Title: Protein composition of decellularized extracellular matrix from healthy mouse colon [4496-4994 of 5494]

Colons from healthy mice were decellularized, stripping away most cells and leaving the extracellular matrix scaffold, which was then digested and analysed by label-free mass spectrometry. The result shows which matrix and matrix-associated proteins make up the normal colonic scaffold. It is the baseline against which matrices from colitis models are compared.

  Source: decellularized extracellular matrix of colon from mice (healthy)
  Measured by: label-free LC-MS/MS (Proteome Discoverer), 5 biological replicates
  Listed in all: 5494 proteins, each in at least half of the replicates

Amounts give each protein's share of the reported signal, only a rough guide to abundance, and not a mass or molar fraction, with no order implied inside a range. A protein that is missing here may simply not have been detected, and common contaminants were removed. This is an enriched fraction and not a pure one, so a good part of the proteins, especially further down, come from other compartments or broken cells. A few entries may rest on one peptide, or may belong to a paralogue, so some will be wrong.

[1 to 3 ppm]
Acp5: annotated in: lysosome; Actl6a: annotated in: nucleus; Adgrl2: annotated in: postsynaptic cell membrane; Adgrv1: annotated in: cell membrane and cell projection; Agpat4: annotated in: endoplasmic reticulum; Ahi1: annotated in: cytoplasm and cytoskeleton; Ak5: annotated in: cytoplasm; Ano6: annotated in: cell membrane; Arl4c: annotated in: cell projection and filopodium; Art3: annotated in: cell membrane; Asb2: annotated in: cytoplasm and cytoskeleton; Atp8b2: annotated in: cell membrane and endoplasmic reticulum; B4galnt2: annotated in: Golgi; Bpgm; C1qtnf5: annotated in: secreted.
Ca1: annotated in: cytoplasm; Cadps: annotated in: synapse and cytoplasmic vesicle; Casp3: annotated in: cytoplasm; Ccdc127; Cep55: annotated in: cytoplasm and cytoskeleton; Ciao1: annotated in: cytoplasm; Creld1: annotated in: membrane; Ctdp1: annotated in: nucleus and cytoplasm; Cul4b: annotated in: cytoplasm and nucleus; Elovl5: annotated in: endoplasmic reticulum and cell projection; Exosc7: annotated in: nucleus and nucleolus; Fbxo11: annotated in: nucleus and chromosome; Fkbp2: annotated in: endoplasmic reticulum; Fkbp9: annotated in: endoplasmic reticulum; Gbp6: annotated in: cytoplasmic vesicle.
Gli2: annotated in: nucleus and cytoplasm; Hic2: annotated in: nucleus; Hspa4: annotated in: cytoplasm; Imp3: annotated in: nucleus and nucleolus; Ints5: annotated in: nucleus and cytoplasm; Irak2; Itm2c: annotated in: lysosome and cell membrane; Kif15: annotated in: cytoplasm and cytoskeleton; Klf13: annotated in: nucleus; Maf1: annotated in: nucleus and cytoplasm; Marcks: annotated in: cell membrane and cytoplasm; Mettl13: annotated in: cytoplasm and nucleus; Micos13: annotated in: mitochondrion; Mkln1: annotated in: cytoplasm and cytosol; Mrpl33: annotated in: mitochondrion.
Msi2: annotated in: cytoplasm; Mtatp8: annotated in: mitochondrion; Myh6: annotated in: cytoplasm and myofibril; Ndufs6: annotated in: mitochondrion; Nepro: annotated in: nucleus and nucleolus; Nme1: annotated in: cytoplasm and nucleus; Ola1: annotated in: cytoplasm and nucleus; Osbp: annotated in: cytoplasm and cytosol; Oscp1: annotated in: basal cell membrane; P04945 (Ig kappa chain V-VI region NQ2-6.1); Pard3: annotated in: cytoplasm and endomembrane system; Pbxip1: annotated in: cytoplasm and cytoskeleton; Plcb3: annotated in: cytoplasm and membrane; Plgrkt: annotated in: cell membrane; Prrc1: annotated in: Golgi and cytoplasm.
Psip1: annotated in: nucleus; Ptprj: annotated in: cell membrane and cell projection; Rnf6: annotated in: nucleus and cytoplasm; Selenoo: annotated in: mitochondrion; Sgta: annotated in: cytoplasm and nucleus; Slc35a1: annotated in: Golgi; Snrpa: annotated in: nucleus; Sowahc; Srcin1: annotated in: cytoplasm and cytoskeleton; Stip1: annotated in: cytoplasm and nucleus; Sult1b1: annotated in: cytoplasm; Sumf2: annotated in: endoplasmic reticulum; Tbl3: annotated in: nucleus and nucleolus; Tlk1: annotated in: nucleus; Tmed3: annotated in: endoplasmic reticulum and Golgi.
Tmem33: annotated in: endoplasmic reticulum and melanosome; Tmf1: annotated in: cytoplasm and nucleus; Tspyl1: annotated in: nucleus and nucleolus; Ttll13; Tubg1: annotated in: cytoplasm and cytoskeleton; Usp40; Wdr33: annotated in: nucleus; Wdr77: annotated in: nucleus and cytoplasm; Wrap73: annotated in: cytoplasm and cytoskeleton; Xrcc5: annotated in: nucleus and nucleolus; Zcchc17: annotated in: nucleus and nucleolus; Znf263: annotated in: nucleus; Znf382: annotated in: nucleus.

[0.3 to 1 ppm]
Abhd12: annotated in: endoplasmic reticulum and mitochondrion; Abitram: annotated in: nucleus and cell projection; Abracl; Acadvl: annotated in: mitochondrion; Aco1: annotated in: cytoplasm and cytosol; Acsl6: annotated in: mitochondrion and peroxisome; Agpat3: annotated in: endoplasmic reticulum and nucleus; Agpat5: annotated in: endoplasmic reticulum and nucleus; Akap1: annotated in: mitochondrion and endoplasmic reticulum; Anapc4: annotated in: nucleus; Ank3: annotated in: cytoplasm and cytoskeleton; Aox4: annotated in: cytoplasm; Ap1s1: annotated in: Golgi and cytoplasmic vesicle membrane; Ap3m2: annotated in: Golgi and cytoplasmic vesicle membrane.
Apobec1: annotated in: cytoplasm and nucleus; Arhgap5: annotated in: cytoplasm and cell membrane; Arhgef38; Arpc5l: annotated in: cytoplasm and cytoskeleton; Asap1: annotated in: cytoplasm and membrane; Atg5: annotated in: cytoplasm and preautophagosomal structure membrane; Atp6v1e1: annotated in: apical cell membrane and cytoplasmic vesicle; Atrnl1: annotated in: cell membrane; Bcap31: annotated in: endoplasmic reticulum; Bcar1: annotated in: cell junction and focal adhesion; Bmal1: annotated in: nucleus and cytoplasm; Bmp5: annotated in: secreted; Bola2: annotated in: cytoplasm and nucleus; Bst1: annotated in: cell membrane.
Btc: annotated in: secreted and extracellular space; Btf3: annotated in: cytoplasm and nucleus; Cadps2: annotated in: cytoplasmic vesicle membrane and synapse; Calb2: annotated in: synapse and cell projection; Camk2b: annotated in: cytoplasm and cytoskeleton; Camkk2: annotated in: nucleus and cytoplasm; Cant1: annotated in: endoplasmic reticulum and Golgi; Casp4: annotated in: cytoplasm and cytosol; Cat: annotated in: peroxisome; Cbx4: annotated in: nucleus; Ccdc66: annotated in: cytoplasm and cytoskeleton; Ccl21a: annotated in: secreted; Ccl8: annotated in: secreted; Ccm2: annotated in: cytoplasm.
Ccnh: annotated in: nucleus; Ccz1: annotated in: lysosome; Cd177: annotated in: cell membrane; Cd93: annotated in: cell membrane; Cdc40: annotated in: nucleus; Cdh2: annotated in: cell membrane and sarcolemma; Cdk2: annotated in: cytoplasm and cytoskeleton; Cdkn1b: annotated in: nucleus and cytoplasm; Cdkn2aipnl; Cds2: annotated in: endoplasmic reticulum; Cers1: annotated in: endoplasmic reticulum; Cert1: annotated in: cytoplasm and Golgi; Cfap410: annotated in: cell projection and cilium; Cflar.
Chd5: annotated in: nucleus and chromosome; Chek2: annotated in: nucleus and pml body; Chrd: annotated in: secreted; Cib1: annotated in: membrane and cell membrane; Clybl: annotated in: mitochondrion; Cnpy3: annotated in: endoplasmic reticulum; Cog2: annotated in: Golgi; Copz2: annotated in: cytoplasm and cytosol; Coq4: annotated in: mitochondrion; Coro2a; Cox6c: annotated in: mitochondrion; Cradd: annotated in: cytoplasm and nucleus; Csnk1g2: annotated in: cytoplasm and cell cortex; Csnk2a2: annotated in: nucleus and cytoplasm.
Cul5: annotated in: nucleus; Cul9: annotated in: cytoplasm; Cycs: annotated in: mitochondrion; Dapk1; Dcaf11; Deaf1: annotated in: nucleus and cytoplasm; Dennd1b: annotated in: cytoplasm and cytosol; Dennd5b: annotated in: membrane; Dicer1: annotated in: cytoplasm; Dkc1: annotated in: nucleus and nucleolus; Dnajc14: annotated in: endoplasmic reticulum; Dnajc16: annotated in: endoplasmic reticulum; Dnm3: annotated in: cytoplasm and cytoskeleton; Dph6.
Drg1: annotated in: nucleus and cytoplasm; Dync1i1: annotated in: cytoplasm and chromosome; Dync1i2: annotated in: cytoplasm and cytoskeleton; Edc3: annotated in: cytoplasm and p-body; Eepd1; Efcc1; Eif2b1: annotated in: cytoplasm and cytosol; Eif4e: annotated in: cytoplasm and p-body; Elapor1: annotated in: cell membrane and late endosome membrane; Enah: annotated in: cytoplasm and cytoskeleton; Eny2: annotated in: nucleus and nucleoplasm; Epc2: annotated in: nucleus; Epn2: annotated in: cytoplasm; Ercc2: annotated in: nucleus and cytoplasm.
Ercc6: annotated in: nucleus and chromosome; Ercc6l: annotated in: chromosome and centromere; Ercc6l2: annotated in: nucleus and cytoplasm; Erh: annotated in: nucleus; Ess2: annotated in: nucleus; Eya3: annotated in: cytoplasm and nucleus; Ezr: annotated in: apical cell membrane and cell projection; F10: annotated in: secreted; Fam3b: annotated in: secreted; Fars2: annotated in: mitochondrion; Fbrs; Fbxo46; Fcf1: annotated in: nucleus and nucleolus; Foxred1: annotated in: mitochondrion.
Fut2: annotated in: Golgi; Gabpb1: annotated in: nucleus; Gas2l2: annotated in: cytoplasm and cytoskeleton; Gbp3: annotated in: cytoplasm and perinuclear region; Gda; Gfm1: annotated in: mitochondrion; Gid8: annotated in: cytoplasm and nucleus; Gipc1: annotated in: cytoplasm and membrane; Gmfg; Golph3: annotated in: Golgi and mitochondrion; Golt1b: annotated in: Golgi; Got2: annotated in: mitochondrion and cell membrane; Gpkow: annotated in: nucleus; Gpn3.
Gpr180: annotated in: membrane; Grcc10: annotated in: cytoplasm; Grid2: annotated in: postsynaptic cell membrane; Grm1: annotated in: cell membrane and postsynaptic cell membrane; Gsdma: annotated in: cytoplasm and perinuclear region; Gsdme: annotated in: cell membrane and cytoplasm; Gstm6: annotated in: cytoplasm; Gtf2a1: annotated in: nucleus; Gtf2b: annotated in: nucleus and chromosome; Gtf3a: annotated in: nucleus; Gtpbp10: annotated in: nucleus and nucleolus; Gtpbp6; H1-1: annotated in: nucleus and chromosome; Hadh: annotated in: mitochondrion and nucleus.
Hccs: annotated in: mitochondrion and membrane; Hdac7: annotated in: nucleus and cytoplasm; Hgh1; Hint3: annotated in: cytoplasm and nucleus; Hira: annotated in: nucleus and pml body; Hmg20b: annotated in: nucleus and chromosome; Hsd17b8: annotated in: mitochondrion; Hsh2d: annotated in: cytoplasm and mitochondrion; Icam1: annotated in: membrane; Id1: annotated in: cytoplasm and nucleus; Ifitm1: annotated in: cell membrane and lysosome; Ilvbl: annotated in: endoplasmic reticulum; Inpp5b: annotated in: cytoplasm and cytosol; Itga7: annotated in: membrane.
Itpka: annotated in: cytoplasm and cytoskeleton; Jmy: annotated in: nucleus and cytoplasmic vesicle; Kansl1: annotated in: nucleus and chromosome; Kdm4a: annotated in: nucleus; Khdrbs3: annotated in: nucleus; Kiaa0513; Kiaa0753: annotated in: cytoplasm and cytoskeleton; Kif16b: annotated in: cytoplasm and cytoskeleton; Kif2c: annotated in: cytoplasm and cytoskeleton; Kifc3: annotated in: cytoplasm and cytoskeleton; Kmt2b: annotated in: nucleus; Kpna2: annotated in: cytoplasm and nucleus; Krcc1; Lars2: annotated in: mitochondrion.
Lonp2: annotated in: peroxisome; Lrpap1: annotated in: rough endoplasmic reticulum lumen and endoplasmic reticulum; Lrrc69; Lrrfip1: annotated in: nucleus and cytoplasm; Lsm7: annotated in: nucleus; Lsr: annotated in: cell membrane and cell junction; Lyrm4: annotated in: mitochondrion and nucleus; Macrod1: annotated in: nucleus; Mad1l1: annotated in: nucleus and chromosome; Man1a2: annotated in: Golgi; Man2b1: annotated in: lysosome; Map1a: annotated in: cytoplasm and cytoskeleton; Map3k10; Map3k21.
Mau2: annotated in: nucleus and nucleoplasm; Mboat7: annotated in: endoplasmic reticulum; Mcoln2: annotated in: cell membrane and lysosome; Mdc1: annotated in: nucleus and chromosome; Med17: annotated in: nucleus; Mlph: annotated in: melanosome; Mlx: annotated in: cytoplasm and nucleus; Mmp17: annotated in: cell membrane and secreted; Mmp2: annotated in: secreted and extracellular space; Mmp25: annotated in: cell membrane; Mmp9: annotated in: secreted and extracellular space; Mob4: annotated in: cytoplasm and perinuclear region; Morf4l1: annotated in: nucleus; Moxd1: annotated in: endoplasmic reticulum.
Mpg: annotated in: cytoplasm and mitochondrion; Mras: annotated in: cell membrane; Mrpl30: annotated in: mitochondrion; Mrpl50: annotated in: mitochondrion; Mrpl53: annotated in: mitochondrion; Mrpl55: annotated in: mitochondrion; Mrps30: annotated in: mitochondrion; Mrps31: annotated in: mitochondrion; Mrps7: annotated in: mitochondrion; Mrto4: annotated in: nucleus and nucleolus; Msc: annotated in: nucleus; Msr1: annotated in: membrane; Mstn: annotated in: secreted; Mtf1: annotated in: nucleus and cytoplasm.
Mtm1: annotated in: cytoplasm and cell membrane; Mtrex: annotated in: nucleus and nucleoplasm; Mustn1: annotated in: nucleus and cytoplasm; Myh7b: annotated in: membrane; N4bp3: annotated in: cytoplasmic vesicle and cell projection; Naa50: annotated in: cytoplasm and nucleus; Naa80: annotated in: cytoplasm and cytosol; Nbea: annotated in: membrane and endomembrane system; Ncald; Ncbp3: annotated in: nucleus and cytoplasm; Nccrp1: annotated in: cytoplasm; Ndc1: annotated in: nucleus and nuclear pore complex; Nde1: annotated in: cytoplasm and cytoskeleton; Ndufa12: annotated in: mitochondrion.
Ndufs4: annotated in: mitochondrion; Nefm: annotated in: cytoplasm and cytoskeleton; Nfkbib: annotated in: cytoplasm and nucleus; Nfyb: annotated in: nucleus; Nmi: annotated in: cytoplasm and nucleus; Nol7: annotated in: nucleus and nucleolus; Nptx2: annotated in: secreted; Nr1d2: annotated in: nucleus and cytoplasm; Nr3c2: annotated in: cytoplasm and nucleus; Nsmce2: annotated in: nucleus and chromosome; Nufip2: annotated in: nucleus and cytoplasm; Oat: annotated in: mitochondrion; Osr1: annotated in: nucleus; P18526 (Ig heavy chain V region 345).
P2rx4: annotated in: cell membrane and lysosome; P3h1: annotated in: endoplasmic reticulum and secreted; Pals1: annotated in: Golgi and cell membrane; Pank2: annotated in: cytoplasm and cytosol; Parn: annotated in: nucleus and cytoplasm; Patl1: annotated in: cytoplasm and p-body; Pcmtd2: annotated in: cytoplasm; Pdcl: annotated in: cell projection and cilium; Pdpk1: annotated in: cytoplasm and nucleus; Pfkfb2; Pglyrp4: annotated in: secreted; Pgm3; Phf14: annotated in: nucleus and chromosome; Phka1: annotated in: cell membrane.
Phkb: annotated in: cell membrane; Pigs: annotated in: endoplasmic reticulum; Pih1d1: annotated in: nucleus; Pip4k2b: annotated in: endoplasmic reticulum and cell membrane; Pitrm1: annotated in: mitochondrion; Plekhg5: annotated in: cytoplasm and perinuclear region; Plp2: annotated in: membrane; Plrg1: annotated in: nucleus; Polr2i: annotated in: nucleus and nucleolus; Polr2j: annotated in: nucleus; Pon3: annotated in: secreted and extracellular space; Ppef2; Ppfibp2; Ppig: annotated in: nucleus.
Ppih: annotated in: nucleus and cytoplasm; Ppip5k1: annotated in: cytoplasm and cytosol; Ppm1a: annotated in: nucleus and cytoplasm; Ppm1l: annotated in: membrane; Ppp1r13l: annotated in: cytoplasm and nucleus; Ppp1r27; Ppp2r5a: annotated in: cytoplasm and nucleus; Ppp4r2: annotated in: cytoplasm and cytoskeleton; Prdx5: annotated in: mitochondrion and cytoplasm; Prkcsh: annotated in: endoplasmic reticulum; Prpf39: annotated in: nucleus; Prpsap1; Prrc2c: annotated in: cytoplasm and stress granule; Psmb4: annotated in: cytoplasm and nucleus.
Psmb9: annotated in: cytoplasm and nucleus; Psmd4; Psmd8; Ptpn12: annotated in: cytoplasm and cell junction; Pus7: annotated in: nucleus; Q3TEI4 (Uncharacterized protein C15orf39 homolog); Qrsl1: annotated in: mitochondrion; R3hcc1l; Rab44: annotated in: cell membrane; Radil; Rasgrp4: annotated in: cytoplasm and cell membrane; Rassf8; Rbl1: annotated in: nucleus; Rbm17: annotated in: nucleus.
Rbm26; Rbm27: annotated in: cytoplasm and nucleus; Rbm42: annotated in: nucleus and cytoplasm; Reg3g: annotated in: secreted and cytoplasm; Rex1bd; Rffl: annotated in: cytoplasm and cytosol; Rflnb: annotated in: cytoplasm and cytoskeleton; Rilpl2: annotated in: cytoplasm and cytosol; Rin1: annotated in: cytoplasm and membrane; Ripor2: annotated in: cytoplasm and cytoskeleton; Rnf126: annotated in: cytoplasm and nucleus; Rnf138: annotated in: chromosome; Rnf185: annotated in: mitochondrion and endoplasmic reticulum; Robo2: annotated in: membrane.
Rpap3; Rpusd4: annotated in: mitochondrion and nucleus; Rspry1: annotated in: secreted; Rtp4: annotated in: membrane and cytoplasm; Saa1: annotated in: secreted; Safb: annotated in: nucleus; Samd4b: annotated in: cytoplasm and nucleus; Sars1: annotated in: cytoplasm and nucleus; Sccpdh; Sdf2: annotated in: secreted; Sdhaf1: annotated in: mitochondrion; Sdhc: annotated in: mitochondrion; Selenop: annotated in: secreted; Sf3b3: annotated in: nucleus.
Sgce: annotated in: cell membrane and sarcolemma; Sgo2a: annotated in: nucleus and chromosome; Sh2d3c: annotated in: cytoplasm and cell membrane; Sh3bgrl3: annotated in: cytoplasm and cytosol; Sh3rf1: annotated in: cytoplasm and perinuclear region; Shmt1: annotated in: cytoplasm; Siglec1: annotated in: cell membrane and secreted; Sirt4: annotated in: mitochondrion; Slc24a3: annotated in: cell membrane; Slc25a35: annotated in: mitochondrion; Slc33a1: annotated in: endoplasmic reticulum; Slc35b2: annotated in: Golgi; Smad5: annotated in: cytoplasm and nucleus; Smarcc1: annotated in: nucleus and cytoplasm.
Smarcd1: annotated in: nucleus; Smoc2: annotated in: secreted and extracellular space; Snrpc: annotated in: nucleus; Snx19: annotated in: early endosome membrane and cytoplasmic vesicle membrane; Snx24: annotated in: cytoplasmic vesicle membrane; Snx4: annotated in: early endosome and early endosome membrane; Spata6: annotated in: secreted and cell projection; Srgap2: annotated in: cell membrane and cell projection; Srrm1: annotated in: nucleus; Stag2: annotated in: nucleus and chromosome; Stard4; Stard5; Stat5b: annotated in: cytoplasm and nucleus; Stk11: annotated in: nucleus and cytoplasm.
Strada: annotated in: nucleus and cytoplasm; Stx17: annotated in: endoplasmic reticulum and smooth endoplasmic reticulum membrane; Stx7: annotated in: early endosome membrane; Stxbp3: annotated in: cytoplasm and cytosol; Supt20h; Svs5: annotated in: secreted and extracellular space; Sync: annotated in: cytoplasm and perinuclear region; Sypl1: annotated in: cytoplasmic vesicle membrane and melanosome; Szt2: annotated in: lysosome and peroxisome; Tab2: annotated in: membrane and endosome membrane; Tbcd: annotated in: cell junction and tight junction; Tcea3: annotated in: nucleus; Tcp11l1; Telo2: annotated in: cytoplasm and membrane.
Tgfb2: annotated in: secreted and extracellular space; Thoc6: annotated in: nucleus; Thyn1: annotated in: nucleus; Tifa: annotated in: cytoplasm; Tmem39b: annotated in: endoplasmic reticulum; Tmt1b: annotated in: endoplasmic reticulum and lipid droplet; Tnfrsf1a: annotated in: cell membrane and Golgi; Tor2a: annotated in: secreted; Tpp2: annotated in: cytoplasm and nucleus; Trappc10: annotated in: Golgi; Trappc13; Trmt5: annotated in: mitochondrion and nucleus; Trpm7: annotated in: cell membrane and cytoplasmic vesicle membrane; Tspo: annotated in: mitochondrion and membrane.
Ttc39a; Ttc7a: annotated in: cytoplasm and cell membrane; Tubgcp5: annotated in: cytoplasm and cytoskeleton; Twf1: annotated in: cytoplasm and cytoskeleton; Ube3b: annotated in: postsynaptic density; Uevld; Uggt1: annotated in: endoplasmic reticulum; Uimc1: annotated in: nucleus; Usp25: annotated in: cytoplasm and nucleus; Usp34; Usp36: annotated in: nucleus and nucleolus; Usp8: annotated in: cytoplasm and nucleus; Vamp3: annotated in: early endosome membrane and recycling endosome membrane; Vhl: annotated in: cytoplasm and cell membrane.
Vps33a: annotated in: cytoplasmic vesicle and late endosome membrane; Vps50: annotated in: recycling endosome and membrane; Washc5: annotated in: cytoplasm and cytosol; Wdr45b: annotated in: preautophagosomal structure and lysosome; Whamm: annotated in: cytoplasm and endoplasmic reticulum; Xpo7: annotated in: cytoplasm and nucleus; Xrcc4: annotated in: nucleus and chromosome; Ybx1: annotated in: cytoplasm and nucleus; Yeats2: annotated in: nucleus; Ypel5: annotated in: nucleus and cytoplasm; Ythdf2: annotated in: cytoplasm and cytosol; Zc3h12a: annotated in: nucleus and cytoplasm; Zcchc4: annotated in: cytoplasm and nucleus; Zfand1: annotated in: cytoplasm and stress granule.
Zfand6: annotated in: cytoplasm; Znf12: annotated in: nucleus; Znf524: annotated in: nucleus; Znf569: annotated in: nucleus; Znf639: annotated in: nucleus.